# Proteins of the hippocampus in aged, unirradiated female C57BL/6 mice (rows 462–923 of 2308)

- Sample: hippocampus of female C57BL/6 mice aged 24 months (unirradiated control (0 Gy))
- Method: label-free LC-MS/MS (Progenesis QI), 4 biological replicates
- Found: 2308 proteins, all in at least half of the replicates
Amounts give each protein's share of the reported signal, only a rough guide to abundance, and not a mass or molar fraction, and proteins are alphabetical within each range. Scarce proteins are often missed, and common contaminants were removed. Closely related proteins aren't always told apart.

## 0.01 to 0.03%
Lysophosphatidylserine lipase ABHD12 (Abhd12); Active breakpoint cluster region-related protein (Abr/Bcr); 3-ketoacyl-CoA thiolase, mitochondrial (Acaa2); Medium-chain acyl-CoA ligase ACSF2, mitochondrial (Acsf2); Alpha-centractin (Actr1a); Beta-centractin (Actr1b); Actin-related protein 3B (Actr3b); Disintegrin and metalloproteinase domain-containing protein 22 (Adam22); Disintegrin and metalloproteinase domain-containing protein 23 (Adam23); Gamma-adducin (Add3); Alcohol dehydrogenase class-3 (Adh5); Adenosine kinase (Adk); Adenylosuccinate synthetase isozyme 2 (Adss2); Mitochondrial inner membrane m-AAA protease component AFG3L2 (Afg3l2/Afg3l1); Adenosylhomocysteinase (Ahcy); S-adenosylhomocysteine hydrolase-like protein 1 (Ahcyl1); Activator of 90 kDa heat shock protein ATPase homolog 1 (Ahsa1); Apoptosis-inducing factor 1, mitochondrial (Aifm1).
GTP:AMP phosphotransferase AK3, mitochondrial (Ak3); Adenylate kinase 4, mitochondrial (Ak4); Aldo-keto reductase family 1 member A1 (Akr1a1); Aldo-keto reductase family 1 member B1 (Akr1b1); CD166 antigen (Alcam); Delta-1-pyrroline-5-carboxylate dehydrogenase, mitochondrial (Aldh4a1); Ankyrin-3 (Ank3); Acidic leucine-rich nuclear phosphoprotein 32 family member A (Anp32a/Ccdc68); Annexin A7 (Anxa7); AP-3 complex subunit beta-2 (Ap3b2/Ap3b1); AP-3 complex subunit delta-1 (Ap3d1); Apolipoprotein A-I (Apoa1); Apolipoprotein D (Apod); MICOS complex subunit Mic26 (Apoo); Amyloid-beta precursor protein (App); MGI Symbol (Aqp4); ADP-ribosylation factor 5 (Arf5/Arl11); ADP-ribosylation factor GTPase-activating protein 1 (Arfgap1).
Rho GTPase-activating protein 1 (Arhgap1); PRA1 family protein 3 (Arl6ip5); Actin-related protein 2/3 complex subunit 2 (Arpc2); Actin-related protein 2/3 complex subunit 5 (Arpc5); MGI Symbol (Arpc5l); Acid ceramidase (Asah1); Argininosuccinate synthase (Ass1); Bifunctional purine biosynthesis protein ATIC (Atic); Atlastin-1 (Atl1); Plasma membrane calcium-transporting ATPase 2 (Atp2b2); Plasma membrane calcium-transporting ATPase 4 (Atp2b4); ATP synthase F(1) complex subunit delta, mitochondrial (Atp5f1d); ATP synthase F(1) complex subunit epsilon, mitochondrial (Atp5f1e); ATPase inhibitor, mitochondrial (Atp5if1); V-type proton ATPase subunit F (Atp6v1f); Breast carcinoma-amplified sequence 1 homolog (Bcas1); MGI Symbol (Bcat1); D-beta-hydroxybutyrate dehydrogenase, mitochondrial (Bdh1).
Bleomycin hydrolase (Blmh); Serine hydrolase BPHL (Bphl); 3'(2'),5'-bisphosphate nucleotidase 1 (Bpnt1); Protein bassoon (Bsn); MGI Symbol (C1qbp); Calcium-binding protein 39 (Cab39); Voltage-dependent calcium channel subunit alpha-2/delta-1 (Cacna2d1); MGI Symbol (Cacng8); Cell adhesion molecule 4 (Cadm4); Calpain-2 catalytic subunit (Capn2); Calpain small subunit 1 (Capns1/Capns2); T-complex protein 1 subunit gamma (Cct3); MGI Symbol (Cct6a); MGI Symbol (Cd200); CD82 antigen (Cd82); Hsp90 co-chaperone Cdc37 (Cdc37); MGI Symbol (Cds2); Cofilin-2 (Cfl2).
Clathrin light chain B (Cltb); MGI Symbol (Cmpk1); Contactin-associated protein 1 (Cntnap1); MGI Symbol (Cntnap2); COP9 signalosome complex subunit 4 (Cops4); Coronin-1C (Coro1c/Coro6); Cytochrome c oxidase subunit 5A, mitochondrial (Cox5a); Complexin-1 (Cplx1); Alpha-crystallin B chain (Cryab); Exportin-2 (Cse1l); Casein kinase II subunit alpha (Csnk2a1/Csnk2a2); Cystatin-C (Cst3/Nemf); C-terminal-binding protein 1 (Ctbp1); Catenin alpha-2 (Ctnna2); Catenin beta-1 (Ctnnb1); Cathepsin B (Ctsb); MGI Symbol (Cttn); NADH-cytochrome b5 reductase 3 (Cyb5r3).
Cytoplasmic FMR1-interacting protein 2 (Cyfip2); Drebrin (Dbn1); Drebrin-like protein (Dbnl); MGI Symbol (Dctn1); Dynactin subunit 2 (Dctn2); DNA damage-binding protein 1 (Ddb1); Spliceosome RNA helicase Ddx39b (Ddx39b/Ddx39a); MGI Symbol (Dlg2); DnaJ homolog subfamily A member 2 (Dnaja2); Dynamin-1 (Dnm1); MGI Symbol (Dnm1); Dynamin-3 (Dnm3); MGI Symbol (Dpp10); Cytoplasmic dynein 1 light intermediate chain 1 (Dync1li1); Cytoplasmic dynein 1 light intermediate chain 2 (Dync1li2); MGI Symbol (Eci1); MGI Symbol (Eef1d); EH domain-containing protein 3 (Ehd3).
Eukaryotic initiation factor 4A-I (Eif4a1); Eukaryotic initiation factor 4A-II (Eif4a2); Eukaryotic translation initiation factor 4H (Eif4h); Eukaryotic translation initiation factor 5A-1 (Eif5a/Eif5a2); Endonuclease domain-containing 1 protein (Endod1); Alpha-endosulfine (Ensa); MGI Symbol (Epb4.1l1); Epsin-1 (Epn1); S-formylglutathione hydrolase (Esd); Electron transfer flavoprotein-ubiquinone oxidoreductase, mitochondrial (Etfdh); Fatty acid-binding protein, heart (Fabp3); Fatty acid-binding protein 5 (Fabp5); Fumarylacetoacetase (Fah); Oxaloacetate tautomerase Fahd2a, mitochondrial (Fahd2a); MGI Symbol (Fbxl13); Mitochondrial fission 1 protein (Fis1); Peptidyl-prolyl cis-trans isomerase FKBP4 (Fkbp4); Flotillin-1 (Flot1).
Flotillin-2 (Flot2); Ferritin heavy chain (Fth1); Glutamate decarboxylase 1 (Gad1); Glutamate decarboxylase 2 (Gad2/Ddx52); Neutral alpha-glucosidase AB (Ganab); Glycine--tRNA ligase (Gars1); Ganglioside-induced differentiation-associated protein 1 (Gdap1); MGI Symbol (Gdap1l1); Lysophospholipase D GDPD1 (Gdpd1); Gap junction alpha-1 protein (Gja1); MGI Symbol (Gm11273); MGI Symbol (Gm8394); GMP synthase [glutamine-hydrolyzing] (Gmps); Guanine nucleotide-binding protein subunit alpha-11 (Gna11); Guanine nucleotide-binding protein G(s) subunit alpha isoforms XLas (Gnas); Guanine nucleotide-binding protein G(z) subunit alpha (Gnaz/Fut8); Guanine nucleotide-binding protein subunit beta-5 (Gnb5); Guanine nucleotide-binding protein G(I)/G(S)/G(O) subunit gamma-12 (Gng12).
Guanine nucleotide-binding protein G(I)/G(S)/G(O) subunit gamma-3 (Gng3); MGI Symbol (Gng7); Metabotropic glycine receptor (Gpr158); G protein-regulated inducer of neurite outgrowth 1 (Gprin1); MGI Symbol (Gps1); Phospholipid hydroperoxide glutathione peroxidase GPX4 (Gpx4); Glyoxylate reductase/hydroxypyruvate reductase (Grhpr); Gelsolin (Gsn); Glutathione reductase, mitochondrial (Gsr); Histone H4 (H4c1); Hydroxyacyl-coenzyme A dehydrogenase, mitochondrial (Hadh); Trifunctional enzyme subunit beta, mitochondrial (Hadhb); MGI Symbol (Hagh); Hyaluronan and proteoglycan link protein 4 (Hapln4); Haloacid dehalogenase-like hydrolase domain-containing protein 2 (Hdhd2); 3-hydroxyisobutyrate dehydrogenase, mitochondrial (Hibadh); Adenosine 5'-monophosphoramidase HINT1 (Hint1); High mobility group protein B1 (Hmgb1).
MGI Symbol (Hnrnpa1); Heterogeneous nuclear ribonucleoprotein A3 (Hnrnpa3); Heterogeneous nuclear ribonucleoprotein D0 (Hnrnpd); Heterogeneous nuclear ribonucleoprotein L (Hnrnpl); Heterogeneous nuclear ribonucleoprotein U (Hnrnpu); MGI Symbol (Hsd17b10); Hypoxia up-regulated protein 1 (Hyou1); Isoleucine--tRNA ligase, mitochondrial (Iars2); Alpha-internexin (Ina); Importin-5 (Ipo5); Inosine triphosphate pyrophosphatase (Itpa); Isovaleryl-CoA dehydrogenase, mitochondrial (Ivd); Junctional adhesion molecule C (Jam3); Voltage-gated potassium channel subunit beta-2 (Kcnab2); MGI Symbol (Kctd12); Uncharacterized protein KIAA0513 (Kiaa0513); Kinesin-like protein KIF27 (Kif27); Kinesin heavy chain isoform 5C (Kif5c/Kif5a).
Glutathione S-transferase LANCL1 (Lancl1); LanC-like protein 2 (Lancl2); Leucine-rich glioma-inactivated protein 1 (Lgi1); Leucine-rich repeat and immunoglobulin-like domain-containing nogo receptor-interacting protein 1 (Lingo1/Lingo2); Prelamin-A/C (Lmna); MGI Symbol (Lrp1); Leucine-rich PPR motif-containing protein, mitochondrial (Lrpprc); Amine oxidase [flavin-containing] A (Maoa); Microtubule-associated protein RP/EB family member 2 (Mapre2); Calcium uniporter protein, mitochondrial (Mcu); NADP-dependent malic enzyme (Me1); Monoglyceride lipase (Mgll); Glutathione S-transferase 3, mitochondrial (Mgst3); Macrophage migration inhibitory factor (Mif); Mitochondrial pyruvate carrier 2 (Mpc2/Znf142); MAGUK p55 subfamily member 2 (Mpp2); 3-mercaptopyruvate sulfurtransferase (Mpst); Cytochrome c oxidase subunit 3 (mt-Co3/Cerk).
Mitochondrial amidoxime reducing component 2 (Mtarc2); ATP synthase F(0) complex subunit 8 (Mtatp8); Cytochrome c oxidase subunit 1 (Mtco1); C-1-tetrahydrofolate synthase, cytoplasmic (Mthfd1); Myeloid-associated differentiation marker (Myadm); Nucleosome assembly protein 1-like 1 (Nap1l1); MGI Symbol (Nars); Neural cell adhesion molecule 2 (Ncam2/Gpt2); Neutral cholesterol ester hydrolase 1 (Nceh1); Nucleolin (Ncl); Protein NDRG1 (Ndrg1); MGI Symbol (Ndrg3); Protein NDRG4 (Ndrg4); MGI Symbol (Ndufa11); NADH dehydrogenase [ubiquinone] 1 alpha subcomplex subunit 13 (Ndufa13); NADH dehydrogenase [ubiquinone] 1 alpha subcomplex subunit 2 (Ndufa2/Tbc1d9); NADH dehydrogenase [ubiquinone] 1 alpha subcomplex subunit 5 (Ndufa5); NADH dehydrogenase [ubiquinone] 1 alpha subcomplex subunit 6 (Ndufa6).
NADH dehydrogenase [ubiquinone] 1 beta subcomplex subunit 11, mitochondrial (Ndufb11); MGI Symbol (Ndufb5); NADH dehydrogenase [ubiquinone] 1 beta subcomplex subunit 7 (Ndufb7); NADH dehydrogenase [ubiquinone] 1 beta subcomplex subunit 9 (Ndufb9); NADH dehydrogenase [ubiquinone] iron-sulfur protein 5 (Ndufs5); NADH dehydrogenase [ubiquinone] iron-sulfur protein 8, mitochondrial (Ndufs8); LIM zinc-binding domain-containing Nebulette (Nebl); Neurofilament heavy polypeptide (Nefh); MGI Symbol (Nefm); MGI Symbol (Negr1); Na(+)/H(+) exchange regulatory cofactor NHE-RF1 (Nherf1); Nucleoside diphosphate kinase A (Nme1); Glycylpeptide N-tetradecanoyltransferase 1 (Nmt1/Nmt2); Nucleophosmin (Npm1); Neuronal pentraxin-1 (Nptx1); 5'-nucleotidase domain-containing protein 3 (Nt5dc3); MGI Symbol (Ntm); Diphosphoinositol polyphosphate phosphohydrolase 1 (Nudt3/Nudt4).
Ornithine aminotransferase, mitochondrial (Oat); Obg-like ATPase 1 (Ola1); Noelin (Olfm1); Platelet-activating factor acetylhydrolase IB subunit alpha2 (Pafah1b2); MGI Symbol (Pak1); Propionyl-CoA carboxylase alpha chain, mitochondrial (Pcca); Propionyl-CoA carboxylase beta chain, mitochondrial (Pccb); Protein-L-isoaspartate(D-aspartate) O-methyltransferase (Pcmt1); ProSAAS (Pcsk1n); Programmed cell death 6-interacting protein (Pdcd6ip); MGI Symbol (Pde2a); MGI Symbol (Pdia4); MGI Symbol (Pdia6); Pyridoxal kinase (Pdxk); 6-phosphogluconate dehydrogenase, decarboxylating (Pgd); Glycerol-3-phosphate phosphatase (Pgp); Phosphatidylinositol 5-phosphate 4-kinase type-2 beta (Pip4k2b); Phosphatidylinositol 4-phosphate 5-kinase type-1 beta (Pip5k1b).
Plectin (Plec); Plasmolipin (Pllp); Phospholipid phosphatase 3 (Plpp3); Plastin-3 (Pls3); NADPH--cytochrome P450 reductase (Por); Inorganic pyrophosphatase 2, mitochondrial (Ppa2); Peptidyl-prolyl cis-trans isomerase B (Ppib); Protein phosphatase 1A (Ppm1a); Protein phosphatase 1E (Ppm1e); Protein phosphatase methylesterase 1 (Ppme1); Serine/threonine-protein phosphatase PP1-beta catalytic subunit (Ppp1cb); Serine/threonine-protein phosphatase 2A 55 kDa regulatory subunit B alpha isoform (Ppp2r2a/Ppp2r2d/Ppp2r2b/…); MGI Symbol (Ppp3cb); Serine/threonine-protein phosphatase 5 (Ppp5c); Palmitoyl-protein thioesterase 1 (Ppt1); PRA1 family protein 2 (Praf2); Prolyl endopeptidase (Prep); cAMP-dependent protein kinase catalytic subunit alpha (Prkaca).
MGI Symbol (Prkar2a); Peroxiredoxin-like 2A (Prxl2a); MGI Symbol (Psd3); Proteasome subunit alpha type-2 (Psma2); Proteasome subunit alpha type-3 (Psma3); Proteasome subunit alpha type-4 (Psma4); Proteasome subunit alpha type-6 (Psma6); Proteasome subunit alpha type-7 (Psma7/Psma8); Proteasome subunit beta type-4 (Psmb4); Proteasome subunit beta type-5 (Psmb5); Proteasome subunit beta type-7 (Psmb7); 26S proteasome regulatory subunit 4 (Psmc1); 26S proteasome non-ATPase regulatory subunit 1 (Psmd1); 26S proteasome non-ATPase regulatory subunit 2 (Psmd2); 26S proteasome non-ATPase regulatory subunit 3 (Psmd3); Prostaglandin E synthase 3 (Ptges3); Prothymosin alpha (Ptma); Parathymosin (Ptms).
Transcriptional regulator protein Pur-beta (Purb); MGI Symbol (Rab12); MGI Symbol (Rab18); Ras-related protein Rab-1B (Rab1b); Ras-related protein Rab-21 (Rab21); Ras-related protein Rab-35 (Rab35); Ras-related protein Rab-3B (Rab3b); Ras-related protein Rab-5A (Rab5a); Ras-related protein Rab-5B (Rab5b); Ras-related protein Rab-5C (Rab5c); Ras-related protein Rab-6A (Rab6a); Ras-related protein Rab-6B (Rab6b); Small ribosomal subunit protein RACK1 (Rack1); Ras-related protein Ral-A (Rala/Ralb); Ran-specific GTPase-activating protein (Ranbp1); RasGAP-activating-like protein 1 (Rasal1); GTP-binding protein Rheb (Rheb/Abcc3); Rho-related GTP-binding protein RhoG (Rhog/Rhoq).
2-iminobutanoate/2-iminopropanoate deaminase (Rida); Receptor-interacting serine/threonine-protein kinase 2 (Ripk2); Aminopeptidase B (Rnpep); Rho-associated protein kinase 1 (Rock1/Lyar); Protein rogdi homolog (Rogdi); Large ribosomal subunit protein uL11 (Rpl12); Large ribosomal subunit protein uL3 (Rpl3); Large ribosomal subunit protein uL18 (Rpl5); MGI Symbol (Rpl7a-ps3); Large ribosomal subunit protein uL10 (Rplp0); Dolichyl-diphosphooligosaccharide--protein glycosyltransferase subunit 1 (Rpn1); Small ribosomal subunit protein eS19 (Rps19); Small ribosomal subunit protein uS3 (Rps3); Small ribosomal subunit protein eS1 (Rps3a); Small ribosomal subunit protein eS4 (Rps4x); Small ribosomal subunit protein uS7 (Rps5); Small ribosomal subunit protein eS8 (Rps8); Reticulon-3 (Rtn3).
Protein RUFY3 (Rufy3/Rufy1); Protein S100-B (S100b); Sorting and assembly machinery component 50 homolog (Samm50); Serine--tRNA ligase, cytoplasmic (Sars1); Sodium channel protein type 2 subunit alpha (Scn2a/Scn1a); Succinate dehydrogenase [ubiquinone] iron-sulfur subunit, mitochondrial (Sdhb); Succinate dehydrogenase cytochrome b560 subunit, mitochondrial (Sdhc); Septin-2 (Septin2); Septin-6 (Septin6); Septin-9 (Septin9); Leukocyte elastase inhibitor A (Serpinb1a); Protein SET (Set); Sideroflexin-1 (Sfxn1); SH3-containing GRB2-like protein 3-interacting protein 1 (Sgip1); Endophilin-B2 (Sh3glb2); Tyrosine-protein phosphatase non-receptor type substrate 1 (Sirpa); S-phase kinase-associated protein 1 (Skp1); MGI Symbol (Slc12a2).
Monocarboxylate transporter 1 (Slc16a1); Solute carrier family 2, facilitated glucose transporter member 1 (Slc2a1); Probable proton-coupled zinc antiporter SLC30A3 (Slc30a3); Choline transporter-like protein 1 (Slc44a1); Electrogenic sodium bicarbonate cotransporter 1 (Slc4a4); Sodium-dependent neutral amino acid transporter B(0)AT2 (Slc6a15); Sodium- and chloride-dependent glycine transporter 1 (Slc6a9); MGI Symbol (Slc8a1); Stromal membrane-associated protein 1 (Smap1); Spermine synthase (Sms); Sorcin (Sri); Stathmin (Stmn1/Stmn2); Serine-threonine kinase receptor-associated protein (Strap); Syntaxin-12 (Stx12); Syntaxin-binding protein 5-like (Stxbp5l); Protein SGT1 homolog (Sugt1); Synaptophysin-like protein 1 (Sypl1); MGI Symbol (Tln2).
Cell cycle control protein 50A (Tmem30a); TOM1-like protein 2 (Tom1l2); Tubulin polymerization-promoting protein family member 3 (Tppp3); MGI Symbol (Trim2); Tetraspanin-7 (Tspan7); Thiosulfate sulfurtransferase (Tst/Pprc1); Titin (Ttn); Tubulin alpha chain-like 3 (Tubal3); Twinfilin-1 (Twf1); Twinfilin-2 (Twf2); MGI Symbol (Txnl1); MGI Symbol (U2af2); Ubiquitin-conjugating enzyme E2 D3 (Ube2d3/Ube2d1/Ube2d2b); Ubiquitin-conjugating enzyme E2 L3 (Ube2l3); NEDD8-conjugating enzyme Ubc12 (Ube2m); (E3-independent) E2 ubiquitin-conjugating enzyme UBE2O (Ube2o); Ubiquitin-conjugating enzyme E2 variant 1 (Ube2v1); Ubiquilin-2 (Ubqln2).
UTP--glucose-1-phosphate uridylyltransferase (Ugp2); Cytochrome b-c1 complex subunit 8 (Uqcrq); Vesicle-associated membrane protein 1 (Vamp1); Vesicle-associated membrane protein-associated protein A (Vapa); MGI Symbol (Vapb); Synaptic vesicle membrane protein VAT-1 homolog-like (Vat1l); Vinculin (Vcl); Vimentin (Vim/Des); Vacuolar protein sorting-associated protein 26B (Vps26b); Vacuolar protein sorting-associated protein 29 (Vps29); WD repeat-containing protein 7 (Wdr7); MGI Symbol (Wipf3); MGI Symbol (Xpnpep1); Tyrosine--tRNA ligase, cytoplasmic (Yars1); Synaptobrevin homolog YKT6 (Ykt6).

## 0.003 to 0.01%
Complex I assembly factor ACAD9, mitochondrial (Acad9); Cytoplasmic aconitate hydratase (Aco1); Aldehyde dehydrogenase 1A1 (Aldh1a1); DCC-interacting protein 13-alpha (Appl1); ADP-ribosylation factor 6 (Arf6/Trim23); ADP-ribosylation factor-like protein 8B (Arl8b); Beta-arrestin-1 (Arrb1/Arrb2/Arr3); Aspartoacylase (Aspa); Sodium/potassium-transporting ATPase subunit beta-3 (Atp1b3); Renin receptor (Atp6ap2); Biliverdin reductase A (Blvra); Transcription factor BTF3 (Btf3); MGI Symbol (Carkd); Coronin-1B (Coro1b); Casein kinase II subunit beta (Csnk2b); Cullin-3 (Cul3); Aspartate--tRNA ligase, cytoplasmic (Dars1); Dehydrogenase/reductase SDR family member 1 (Dhrs1); MGI Symbol (Dlg1).
Cytoplasmic dynein 1 intermediate chain 1 (Dync1i1); Dynein light chain 2, cytoplasmic (Dynll2); Elongation factor 1-beta (Eef1b); EH domain-containing protein 1 (Ehd1); Epidermal growth factor receptor substrate 15-like 1 (Eps15l1); Ermin (Ermn); Ezrin (Ezr/Crocc); F-box only protein 2 (Fbxo2); Glycerol kinase (Gk/Gk2); Histone H3.3 (H3-3a/H3c2); Histidine--tRNA ligase, cytoplasmic (Hars1); Beta-hexosaminidase subunit beta (Hexb); Heme oxygenase 2 (Hmox2); Heterogeneous nuclear ribonucleoprotein A/B (Hnrnpab); Hippocalcin-like protein 1 (Hpcal1); Very-long-chain 3-oxoacyl-CoA reductase (Hsd17b12); Heat shock-related 70 kDa protein 2 (Hspa2); Amine oxidase [flavin-containing] B (Maob); Mitogen-activated protein kinase 3 (Mapk3).
Mannose-6-phosphate isomerase (Mpi); NAD(P)H-hydrate epimerase (Naxe); Neuronal calcium sensor 1 (Ncs1); Nucleolar protein 3 (Nol3); Neurexin-3 (Nrxn3); BDNF/NT-3 growth factors receptor (Ntrk2); Oxidation resistance protein 1 (Oxr1); Astrocytic phosphoprotein PEA-15 (Pea15); PEX5-related protein (Pex5l); Serine/threonine-protein phosphatase 2A 56 kDa regulatory subunit epsilon isoform (Ppp2r5e); Prolyl endopeptidase-like (Prepl); MGI Symbol (Prkca); Proteasome subunit beta type-1 (Psmb1); 26S proteasome regulatory subunit 10B (Psmc6/Bco1); 26S proteasome non-ATPase regulatory subunit 6 (Psmd6); Ras-related protein Rab-11B (Rab11b); Large ribosomal subunit protein eL13 (Rpl13); Large ribosomal subunit protein eL18 (Rpl18); Large ribosomal subunit protein eL6 (Rpl6).
MGI Symbol (Rpn2); Small ribosomal subunit protein uS10 (Rps20); Phosphatidylinositol-3-phosphatase SAC1 (Sacm1l); Sodium-driven chloride bicarbonate exchanger (Slc4a10); MGI Symbol (Snx12); Proto-oncogene tyrosine-protein kinase Src (Src); Serine racemase (Srr); MGI Symbol (Tfg); MGI Symbol (Thop1); Tropomodulin-2 (Tmod2); Ubiquitin carboxyl-terminal hydrolase 14 (Usp14/Cfap157); Vacuolar protein sorting-associated protein 26A (Vps26a).